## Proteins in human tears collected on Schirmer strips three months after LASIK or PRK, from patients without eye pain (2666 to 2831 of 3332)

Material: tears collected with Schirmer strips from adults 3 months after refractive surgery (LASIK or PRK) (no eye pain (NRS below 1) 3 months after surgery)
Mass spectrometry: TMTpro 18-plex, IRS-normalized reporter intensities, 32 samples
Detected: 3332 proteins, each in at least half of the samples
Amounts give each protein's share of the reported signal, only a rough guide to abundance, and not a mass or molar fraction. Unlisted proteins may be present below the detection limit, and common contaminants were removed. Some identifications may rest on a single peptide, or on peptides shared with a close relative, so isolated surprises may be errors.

{"Gene": "KLC4", "Description": "Kinesin light chain 4", "Abundance (ppm)": 5.7, "Detected in": "32/32"}
{"Gene": "FRMD8", "Description": "FERM domain-containing protein 8", "Abundance (ppm)": 5.7, "Detected in": "32/32"}
{"Gene": "LY75", "Description": "Lymphocyte antigen 75", "Abundance (ppm)": 5.7, "Detected in": "32/32"}
{"Gene": "ALG2", "Description": "Alpha-1,3/1,6-mannosyltransferase ALG2", "Abundance (ppm)": 5.7, "Detected in": "22/32"}
{"Gene": "MYOC", "Description": "Myocilin", "Abundance (ppm)": 5.7, "Detected in": "22/32"}
{"Gene": "KCTD12", "Description": "BTB/POZ domain-containing protein KCTD12", "Abundance (ppm)": 5.7, "Detected in": "21/32"}
{"Gene": "STX3", "Description": "Syntaxin-3", "Abundance (ppm)": 5.7, "Detected in": "21/32"}
{"Gene": "SRSF11", "Description": "Serine/arginine-rich splicing factor 11", "Abundance (ppm)": 5.7, "Detected in": "32/32"}
{"Gene": "TSTD1", "Description": "Thiosulfate:glutathione sulfurtransferase", "Abundance (ppm)": 5.7, "Detected in": "21/32"}
{"Gene": "CYP4X1", "Description": "Cytochrome P450 4X1", "Abundance (ppm)": 5.7, "Detected in": "32/32"}
{"Gene": "SPRYD4", "Description": "SPRY domain-containing protein 4", "Abundance (ppm)": 5.6, "Detected in": "32/32"}
{"Gene": "PDHA1", "Description": "Pyruvate dehydrogenase E1 component subunit alpha, somatic form, mitochondrial", "Abundance (ppm)": 5.6, "Detected in": "32/32"}
{"Gene": "AKAP13", "Description": "A-kinase anchor protein 13", "Abundance (ppm)": 5.6, "Detected in": "32/32"}
{"Gene": "NDUFB4", "Description": "NADH dehydrogenase [ubiquinone] 1 beta subcomplex subunit 4", "Abundance (ppm)": 5.6, "Detected in": "22/32"}
{"Gene": "CHMP4A", "Description": "Charged multivesicular body protein 4a", "Abundance (ppm)": 5.6, "Detected in": "32/32"}
{"Gene": "IVNS1ABP", "Description": "Influenza virus NS1A-binding protein", "Abundance (ppm)": 5.6, "Detected in": "22/32"}
{"Gene": "FAHD2A", "Description": "Oxaloacetate tautomerase FAHD2A, mitochondrial", "Abundance (ppm)": 5.6, "Detected in": "22/32"}
{"Gene": "MPP7", "Description": "MAGUK p55 subfamily member 7", "Abundance (ppm)": 5.6, "Detected in": "32/32"}
{"Gene": "FSCN1", "Description": "Fascin", "Abundance (ppm)": 5.6, "Detected in": "32/32"}
{"Gene": "ADPRH", "Description": "ADP-ribosylhydrolase ARH1", "Abundance (ppm)": 5.6, "Detected in": "32/32"}
{"Gene": "TARDBP", "Description": "TAR DNA-binding protein 43", "Abundance (ppm)": 5.5, "Detected in": "32/32"}
{"Gene": "FAM162A", "Description": "Protein FAM162A", "Abundance (ppm)": 5.5, "Detected in": "32/32"}
{"Gene": "NECAP1", "Description": "Adaptin ear-binding coat-associated protein 1", "Abundance (ppm)": 5.5, "Detected in": "21/32"}
{"Gene": "GSTM3", "Description": "Glutathione S-transferase Mu 3", "Abundance (ppm)": 5.5, "Detected in": "32/32"}
{"Gene": "RBCK1", "Description": "RanBP-type and C3HC4-type zinc finger-containing protein 1", "Abundance (ppm)": 5.5, "Detected in": "32/32"}
{"Gene": "TUBB6", "Description": "Tubulin beta-6 chain", "Abundance (ppm)": 5.5, "Detected in": "22/32"}
{"Gene": "PLCB3", "Description": "1-phosphatidylinositol 4,5-bisphosphate phosphodiesterase beta-3", "Abundance (ppm)": 5.5, "Detected in": "32/32"}
{"Gene": "TXNDC16", "Description": "Thioredoxin domain-containing protein 16", "Abundance (ppm)": 5.5, "Detected in": "32/32"}
{"Gene": "FHIT", "Description": "Bis(5'-adenosyl)-triphosphatase", "Abundance (ppm)": 5.4, "Detected in": "32/32"}
{"Gene": "FBXO4", "Description": "F-box only protein 4", "Abundance (ppm)": 5.4, "Detected in": "32/32"}
{"Gene": "RBBP4", "Description": "Histone-binding protein RBBP4", "Abundance (ppm)": 5.4, "Detected in": "21/32"}
{"Gene": "CXADR", "Description": "Coxsackievirus and adenovirus receptor", "Abundance (ppm)": 5.4, "Detected in": "32/32"}
{"Gene": "NHERF2", "Description": "Na(+)/H(+) exchange regulatory cofactor NHE-RF2", "Abundance (ppm)": 5.4, "Detected in": "32/32"}
{"Gene": "DNAH5", "Description": "Dynein axonemal heavy chain 5", "Abundance (ppm)": 5.4, "Detected in": "21/32"}
{"Gene": "MAN1B1", "Description": "Endoplasmic reticulum mannosyl-oligosaccharide 1,2-alpha-mannosidase", "Abundance (ppm)": 5.4, "Detected in": "32/32"}
{"Gene": "ACSF2", "Description": "Medium-chain acyl-CoA ligase ACSF2, mitochondrial", "Abundance (ppm)": 5.4, "Detected in": "32/32"}
{"Gene": "NTN1", "Description": "Netrin-1", "Abundance (ppm)": 5.4, "Detected in": "32/32"}
{"Gene": "ESYT1", "Description": "Extended synaptotagmin-1", "Abundance (ppm)": 5.4, "Detected in": "32/32"}
{"Gene": "TAP2", "Description": "Antigen peptide transporter 2", "Abundance (ppm)": 5.4, "Detected in": "32/32"}
{"Gene": "HDHD3", "Description": "Haloacid dehalogenase-like hydrolase domain-containing protein 3", "Abundance (ppm)": 5.4, "Detected in": "21/32"}
{"Gene": "THBS4", "Description": "Thrombospondin-4", "Abundance (ppm)": 5.4, "Detected in": "22/32"}
{"Gene": "DBT", "Description": "Lipoamide acyltransferase component of branched-chain alpha-keto acid dehydrogenase complex, mitochondrial", "Abundance (ppm)": 5.3, "Detected in": "32/32"}
{"Gene": "IPO11", "Description": "Importin-11", "Abundance (ppm)": 5.3, "Detected in": "32/32"}
{"Gene": "SF3A1", "Description": "Splicing factor 3A subunit 1", "Abundance (ppm)": 5.3, "Detected in": "21/32"}
{"Gene": "WDR82", "Description": "WD repeat-containing protein 82", "Abundance (ppm)": 5.3, "Detected in": "21/32"}
{"Gene": "PPIP5K2", "Description": "Inositol hexakisphosphate and diphosphoinositol-pentakisphosphate kinase 2", "Abundance (ppm)": 5.3, "Detected in": "32/32"}
{"Gene": "IGKV3-7", "Description": "Probable non-functional immunoglobulin kappa variable 3-7", "Abundance (ppm)": 5.3, "Detected in": "32/32"}
{"Gene": "SNRPD1", "Description": "Small nuclear ribonucleoprotein Sm D1", "Abundance (ppm)": 5.3, "Detected in": "32/32"}
{"Gene": "MGAT5", "Description": "Alpha-1,6-mannosylglycoprotein 6-beta-N-acetylglucosaminyltransferase A", "Abundance (ppm)": 5.3, "Detected in": "32/32"}
{"Gene": "ACAT1", "Description": "Acetyl-CoA acetyltransferase, mitochondrial", "Abundance (ppm)": 5.3, "Detected in": "32/32"}
{"Gene": "RPRD1B", "Description": "Regulation of nuclear pre-mRNA domain-containing protein 1B", "Abundance (ppm)": 5.3, "Detected in": "22/32"}
{"Gene": "TOM1L2", "Description": "TOM1-like protein 2", "Abundance (ppm)": 5.2, "Detected in": "32/32"}
{"Gene": "B3GAT3", "Description": "Galactosylgalactosylxylosylprotein 3-beta-glucuronosyltransferase 3", "Abundance (ppm)": 5.2, "Detected in": "32/32"}
{"Gene": "GDPGP1", "Description": "GDP-D-glucose phosphorylase 1", "Abundance (ppm)": 5.2, "Detected in": "32/32"}
{"Gene": "SNRPB2", "Description": "U2 small nuclear ribonucleoprotein B''", "Abundance (ppm)": 5.2, "Detected in": "22/32"}
{"Gene": "SRRT", "Description": "Serrate RNA effector molecule homolog", "Abundance (ppm)": 5.2, "Detected in": "32/32"}
{"Gene": "GOLGA3", "Description": "Golgin subfamily A member 3", "Abundance (ppm)": 5.2, "Detected in": "32/32"}
{"Gene": "PTK2", "Description": "Focal adhesion kinase 1", "Abundance (ppm)": 5.2, "Detected in": "32/32"}
{"Gene": "TLR3", "Description": "Toll-like receptor 3", "Abundance (ppm)": 5.2, "Detected in": "21/32"}
{"Gene": "MGLL", "Description": "Monoglyceride lipase", "Abundance (ppm)": 5.2, "Detected in": "21/32"}
{"Gene": "RAB8B", "Description": "Ras-related protein Rab-8B", "Abundance (ppm)": 5.1, "Detected in": "22/32"}
{"Gene": "HIF1AN", "Description": "Hypoxia-inducible factor 1-alpha inhibitor", "Abundance (ppm)": 5.1, "Detected in": "32/32"}
{"Gene": "IGHV1-45", "Description": "Immunoglobulin heavy variable 1-45", "Abundance (ppm)": 5.1, "Detected in": "32/32"}
{"Gene": "CNDP1", "Description": "Beta-Ala-His dipeptidase", "Abundance (ppm)": 5.1, "Detected in": "32/32"}
{"Gene": "VPS26C", "Description": "Vacuolar protein sorting-associated protein 26C", "Abundance (ppm)": 5.1, "Detected in": "21/32"}
{"Gene": "TBCC", "Description": "Tubulin-specific chaperone C", "Abundance (ppm)": 5.1, "Detected in": "22/32"}
{"Gene": "TRAPPC1", "Description": "Trafficking protein particle complex subunit 1", "Abundance (ppm)": 5.1, "Detected in": "21/32"}
{"Gene": "RETN", "Description": "Resistin", "Abundance (ppm)": 5.1, "Detected in": "32/32"}
{"Gene": "CYRIA", "Description": "CYFIP-related Rac1 interactor A", "Abundance (ppm)": 5.1, "Detected in": "32/32"}
{"Gene": "IGLV3-16", "Description": "Immunoglobulin lambda variable 3-16", "Abundance (ppm)": 5.1, "Detected in": "32/32"}
{"Gene": "LBR", "Description": "Delta(14)-sterol reductase LBR", "Abundance (ppm)": 5.1, "Detected in": "21/32"}
{"Gene": "EMD", "Description": "Emerin", "Abundance (ppm)": 5.1, "Detected in": "32/32"}
{"Gene": "NUP93", "Description": "Nuclear pore complex protein Nup93", "Abundance (ppm)": 5.1, "Detected in": "22/32"}
{"Gene": "TRAPPC4", "Description": "Trafficking protein particle complex subunit 4", "Abundance (ppm)": 5, "Detected in": "21/32"}
{"Gene": "FMNL1", "Description": "Formin-like protein 1", "Abundance (ppm)": 5, "Detected in": "32/32"}
{"Gene": "RBM39", "Description": "RNA-binding protein 39", "Abundance (ppm)": 5, "Detected in": "22/32"}
{"Gene": "CLNS1A", "Description": "Methylosome subunit pICln", "Abundance (ppm)": 5, "Detected in": "32/32"}
{"Gene": "VPS45", "Description": "Vacuolar protein sorting-associated protein 45", "Abundance (ppm)": 5, "Detected in": "32/32"}
{"Gene": "SRSF7", "Description": "Serine/arginine-rich splicing factor 7", "Abundance (ppm)": 5, "Detected in": "32/32"}
{"Gene": "MTMR12", "Description": "Myotubularin-related protein 12", "Abundance (ppm)": 5, "Detected in": "32/32"}
{"Gene": "HS3ST3B1", "Description": "Heparan sulfate glucosamine 3-O-sulfotransferase 3B1", "Abundance (ppm)": 5, "Detected in": "21/32"}
{"Gene": "PLEKHA2", "Description": "Pleckstrin homology domain-containing family A member 2", "Abundance (ppm)": 5, "Detected in": "22/32"}
{"Gene": "DTYMK", "Description": "Thymidylate kinase", "Abundance (ppm)": 5, "Detected in": "22/32"}
{"Gene": "USP10", "Description": "Ubiquitin carboxyl-terminal hydrolase 10", "Abundance (ppm)": 4.9, "Detected in": "32/32"}
{"Gene": "COMMD3", "Description": "COMM domain-containing protein 3", "Abundance (ppm)": 4.9, "Detected in": "22/32"}
{"Gene": "IARS2", "Description": "Isoleucine--tRNA ligase, mitochondrial", "Abundance (ppm)": 4.9, "Detected in": "21/32"}
{"Gene": "CRP", "Description": "C-reactive protein", "Abundance (ppm)": 4.9, "Detected in": "21/32"}
{"Gene": "SLC44A1", "Description": "Choline transporter-like protein 1", "Abundance (ppm)": 4.9, "Detected in": "32/32"}
{"Gene": "NASP", "Description": "Nuclear autoantigenic sperm protein", "Abundance (ppm)": 4.9, "Detected in": "32/32"}
{"Gene": "LAD1", "Description": "Ladinin-1", "Abundance (ppm)": 4.9, "Detected in": "32/32"}
{"Gene": "PON3", "Description": "Serum paraoxonase/lactonase 3", "Abundance (ppm)": 4.9, "Detected in": "32/32"}
{"Gene": "SEPHS2", "Description": "Selenide, water dikinase 2", "Abundance (ppm)": 4.9, "Detected in": "32/32"}
{"Gene": "SYNE1", "Description": "Nesprin-1", "Abundance (ppm)": 4.8, "Detected in": "22/32"}
{"Gene": "DUT", "Description": "Deoxyuridine 5'-triphosphate nucleotidohydrolase, mitochondrial", "Abundance (ppm)": 4.8, "Detected in": "32/32"}
{"Gene": "NTPCR", "Description": "Cancer-related nucleoside-triphosphatase", "Abundance (ppm)": 4.8, "Detected in": "32/32"}
{"Gene": "BANF1", "Description": "Barrier-to-autointegration factor", "Abundance (ppm)": 4.8, "Detected in": "21/32"}
{"Gene": "POFUT1", "Description": "GDP-fucose protein O-fucosyltransferase 1", "Abundance (ppm)": 4.8, "Detected in": "22/32"}
{"Gene": "PCDH1", "Description": "Protocadherin-1", "Abundance (ppm)": 4.8, "Detected in": "22/32"}
{"Gene": "PITRM1", "Description": "Presequence protease, mitochondrial", "Abundance (ppm)": 4.8, "Detected in": "32/32"}
{"Gene": "PSMG1", "Description": "Proteasome assembly chaperone 1", "Abundance (ppm)": 4.8, "Detected in": "22/32"}
{"Gene": "ADPGK", "Description": "ADP-dependent glucokinase", "Abundance (ppm)": 4.7, "Detected in": "21/32"}
{"Gene": "PAPSS1", "Description": "Bifunctional 3'-phosphoadenosine 5'-phosphosulfate synthase 1", "Abundance (ppm)": 4.7, "Detected in": "32/32"}
{"Gene": "KLC3", "Description": "Kinesin light chain 3", "Abundance (ppm)": 4.7, "Detected in": "32/32"}
{"Gene": "DHCR24", "Description": "Delta(24)-sterol reductase", "Abundance (ppm)": 4.7, "Detected in": "22/32"}
{"Gene": "CDC42BPG", "Description": "Serine/threonine-protein kinase MRCK gamma", "Abundance (ppm)": 4.7, "Detected in": "32/32"}
{"Gene": "TBCE", "Description": "Tubulin-specific chaperone E", "Abundance (ppm)": 4.7, "Detected in": "21/32"}
{"Gene": "SSRP1", "Description": "FACT complex subunit SSRP1", "Abundance (ppm)": 4.7, "Detected in": "32/32"}
{"Gene": "SMC3", "Description": "Structural maintenance of chromosomes protein 3", "Abundance (ppm)": 4.6, "Detected in": "22/32"}
{"Gene": "IGLV1-44", "Description": "Immunoglobulin lambda variable 1-44", "Abundance (ppm)": 4.6, "Detected in": "21/32"}
{"Gene": "PLCG2", "Description": "1-phosphatidylinositol 4,5-bisphosphate phosphodiesterase gamma-2", "Abundance (ppm)": 4.6, "Detected in": "32/32"}
{"Gene": "PPP2R5C", "Description": "Serine/threonine-protein phosphatase 2A 56 kDa regulatory subunit gamma isoform", "Abundance (ppm)": 4.6, "Detected in": "32/32"}
{"Gene": "SEC11C", "Description": "Signal peptidase complex catalytic subunit SEC11C", "Abundance (ppm)": 4.6, "Detected in": "22/32"}
{"Gene": "VAMP8", "Description": "Vesicle-associated membrane protein 8", "Abundance (ppm)": 4.6, "Detected in": "32/32"}
{"Gene": "SASH1", "Description": "SAM and SH3 domain-containing protein 1", "Abundance (ppm)": 4.6, "Detected in": "32/32"}
{"Gene": "AGR3", "Description": "Anterior gradient protein 3", "Abundance (ppm)": 4.6, "Detected in": "22/32"}
{"Gene": "UBR2", "Description": "E3 ubiquitin-protein ligase UBR2", "Abundance (ppm)": 4.6, "Detected in": "32/32"}
{"Gene": "ARMH3", "Description": "Armadillo-like helical domain-containing protein 3", "Abundance (ppm)": 4.6, "Detected in": "22/32"}
{"Gene": "EMC1", "Description": "ER membrane protein complex subunit 1", "Abundance (ppm)": 4.6, "Detected in": "32/32"}
{"Gene": "IGHV1-3", "Description": "Immunoglobulin heavy variable 1-3", "Abundance (ppm)": 4.5, "Detected in": "32/32"}
{"Gene": "PPID", "Description": "Peptidyl-prolyl cis-trans isomerase D", "Abundance (ppm)": 4.5, "Detected in": "32/32"}
{"Gene": "PCCB", "Description": "Propionyl-CoA carboxylase beta chain, mitochondrial", "Abundance (ppm)": 4.5, "Detected in": "22/32"}
{"Gene": "MTCH2", "Description": "Mitochondrial carrier homolog 2", "Abundance (ppm)": 4.5, "Detected in": "32/32"}
{"Gene": "SLC38A10", "Description": "Solute carrier family 38 member 10", "Abundance (ppm)": 4.5, "Detected in": "32/32"}
{"Gene": "PPP1R21", "Description": "Protein phosphatase 1 regulatory subunit 21", "Abundance (ppm)": 4.5, "Detected in": "21/32"}
{"Gene": "UBE4A", "Description": "Ubiquitin conjugation factor E4 A", "Abundance (ppm)": 4.5, "Detected in": "32/32"}
{"Gene": "GDPD3", "Description": "Lysophospholipase D GDPD3", "Abundance (ppm)": 4.5, "Detected in": "21/32"}
{"Gene": "PYM1", "Description": "Partner of Y14 and mago", "Abundance (ppm)": 4.5, "Detected in": "32/32"}
{"Gene": "BPNT2", "Description": "Golgi-resident adenosine 3',5'-bisphosphate 3'-phosphatase", "Abundance (ppm)": 4.4, "Detected in": "32/32"}
{"Gene": "SPINK5", "Description": "Serine protease inhibitor Kazal-type 5", "Abundance (ppm)": 4.4, "Detected in": "32/32"}
{"Gene": "RABEP2", "Description": "Rab GTPase-binding effector protein 2", "Abundance (ppm)": 4.4, "Detected in": "32/32"}
{"Gene": "OCLN", "Description": "Occludin", "Abundance (ppm)": 4.4, "Detected in": "22/32"}
{"Gene": "GPRC5C", "Description": "G-protein coupled receptor family C group 5 member C", "Abundance (ppm)": 4.4, "Detected in": "32/32"}
{"Gene": "IGHV1-8", "Description": "Immunoglobulin heavy variable 1-8", "Abundance (ppm)": 4.4, "Detected in": "32/32"}
{"Gene": "IDI1", "Description": "Isopentenyl-diphosphate Delta-isomerase 1", "Abundance (ppm)": 4.4, "Detected in": "22/32"}
{"Gene": "TANC1", "Description": "Protein TANC1", "Abundance (ppm)": 4.4, "Detected in": "32/32"}
{"Gene": "DENND10P1", "Description": "Putative DENN domain-containing protein 10 B", "Abundance (ppm)": 4.4, "Detected in": "32/32"}
{"Gene": "DENND2D", "Description": "DENN domain-containing protein 2D", "Abundance (ppm)": 4.4, "Detected in": "32/32"}
{"Gene": "EXOC8", "Description": "Exocyst complex component 8", "Abundance (ppm)": 4.4, "Detected in": "32/32"}
{"Gene": "SHFL", "Description": "Shiftless antiviral inhibitor of ribosomal frameshifting protein", "Abundance (ppm)": 4.4, "Detected in": "32/32"}
{"Gene": "NDUFV2", "Description": "NADH dehydrogenase [ubiquinone] flavoprotein 2, mitochondrial", "Abundance (ppm)": 4.4, "Detected in": "22/32"}
{"Gene": "IGKV3D-7", "Description": "Immunoglobulin kappa variable 3D-7", "Abundance (ppm)": 4.4, "Detected in": "32/32"}
{"Gene": "SGSM3", "Description": "Small G protein signaling modulator 3", "Abundance (ppm)": 4.4, "Detected in": "32/32"}
{"Gene": "MAMDC2", "Description": "MAM domain-containing protein 2", "Abundance (ppm)": 4.4, "Detected in": "22/32"}
{"Gene": "TRAPPC5", "Description": "Trafficking protein particle complex subunit 5", "Abundance (ppm)": 4.4, "Detected in": "32/32"}
{"Gene": "ARFGAP3", "Description": "ADP-ribosylation factor GTPase-activating protein 3", "Abundance (ppm)": 4.3, "Detected in": "32/32"}
{"Gene": "HLA-DQB1", "Description": "HLA class II histocompatibility antigen, DQ beta 1 chain", "Abundance (ppm)": 4.3, "Detected in": "32/32"}
{"Gene": "HNRNPAB", "Description": "Heterogeneous nuclear ribonucleoprotein A/B", "Abundance (ppm)": 4.3, "Detected in": "32/32"}
{"Gene": "UNC93B1", "Description": "Protein unc-93 homolog B1", "Abundance (ppm)": 4.3, "Detected in": "32/32"}
{"Gene": "SF3B1", "Description": "Splicing factor 3B subunit 1", "Abundance (ppm)": 4.3, "Detected in": "32/32"}
{"Gene": "CPN1", "Description": "Carboxypeptidase N catalytic chain", "Abundance (ppm)": 4.3, "Detected in": "32/32"}
{"Gene": "IGHV4-61", "Description": "Immunoglobulin heavy variable 4-61", "Abundance (ppm)": 4.3, "Detected in": "21/32"}
{"Gene": "KLHL26", "Description": "Kelch-like protein 26", "Abundance (ppm)": 4.3, "Detected in": "22/32"}
{"Gene": "PALS1", "Description": "Protein PALS1", "Abundance (ppm)": 4.3, "Detected in": "22/32"}
{"Gene": "IGKV1-6", "Description": "Immunoglobulin kappa variable 1-6", "Abundance (ppm)": 4.3, "Detected in": "32/32"}
{"Gene": "G3BP2", "Description": "Ras GTPase-activating protein-binding protein 2", "Abundance (ppm)": 4.3, "Detected in": "22/32"}
{"Gene": "UBXN1", "Description": "UBX domain-containing protein 1", "Abundance (ppm)": 4.3, "Detected in": "32/32"}
{"Gene": "FSTL1", "Description": "Follistatin-related protein 1", "Abundance (ppm)": 4.2, "Detected in": "32/32"}
{"Gene": "CRAT", "Description": "Carnitine O-acetyltransferase", "Abundance (ppm)": 4.2, "Detected in": "22/32"}
{"Gene": "CLDN1", "Description": "Claudin-1", "Abundance (ppm)": 4.2, "Detected in": "22/32"}
{"Gene": "DMKN", "Description": "Dermokine", "Abundance (ppm)": 4.2, "Detected in": "21/32"}
{"Gene": "XPO4", "Description": "Exportin-4", "Abundance (ppm)": 4.2, "Detected in": "32/32"}
{"Gene": "TLR2", "Description": "Toll-like receptor 2", "Abundance (ppm)": 4.2, "Detected in": "21/32"}
{"Gene": "ARRDC1", "Description": "Arrestin domain-containing protein 1", "Abundance (ppm)": 4.2, "Detected in": "21/32"}
{"Gene": "IDUA", "Description": "Alpha-L-iduronidase", "Abundance (ppm)": 4.2, "Detected in": "32/32"}
{"Gene": "WDR37", "Description": "WD repeat-containing protein 37", "Abundance (ppm)": 4.2, "Detected in": "32/32"}
{"Gene": "DNAAF10", "Description": "Dynein axonemal assembly factor 10", "Abundance (ppm)": 4.2, "Detected in": "32/32"}